## Bos taurus GSTA2, Glutathione S-transferase A2 [O18879]

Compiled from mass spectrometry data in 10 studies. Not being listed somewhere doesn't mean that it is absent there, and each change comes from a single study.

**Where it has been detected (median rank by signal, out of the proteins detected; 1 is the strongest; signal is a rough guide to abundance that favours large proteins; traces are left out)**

- submandibular gland [no. 160 of 3100 (1 study)]
- blood serum [no. 160 of 400 (1 study)]
- liver [no. 250 of 720 (1 study)]
- cumulus cells [no. 610 of 2100 (1 study)]
- testis [no. 1100 of 4400 (1 study)]
- kidney [no. 1300 of 5200 (1 study)]

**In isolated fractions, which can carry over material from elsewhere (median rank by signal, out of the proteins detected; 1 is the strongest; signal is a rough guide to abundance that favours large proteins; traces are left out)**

- liver, membranes [no. 130 of 1000 (1 study)]
- blood serum, filter-retained particles [no. 300 of 1100 (1 study)]

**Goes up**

- small extracellular vesicles isolated by ultracentrifugation from foetal bovine serum; heat inactivation after EV depletion vs no heat inactivation: 4.1x (n=3)
- small extracellular vesicles isolated by ultracentrifugation from foetal bovine serum; heat inactivation after EV depletion vs heat inactivation before EV depletion: 2.1x (n=3)

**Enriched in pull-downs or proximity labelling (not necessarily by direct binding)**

- immunoprecipitates from bovine testis; anti-alpha4s pull-down vs OX8 control antibody pull-down: 8.5x (n=4)